MAOB Amine oxidase in Felis catus

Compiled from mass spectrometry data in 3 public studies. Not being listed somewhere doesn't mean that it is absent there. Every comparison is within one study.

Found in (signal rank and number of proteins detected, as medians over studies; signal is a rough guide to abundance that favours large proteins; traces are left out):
* renal cortex: no. 140 of 2600 (1 study)
* renal medulla: no. 180 of 2400 (1 study)
* skeletal muscle: no. 840 of 2100 (1 study)

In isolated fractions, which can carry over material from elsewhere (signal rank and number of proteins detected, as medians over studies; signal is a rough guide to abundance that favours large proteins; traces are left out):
* kidney, amyloid fibril extract: no. 34 of 390 (1 study)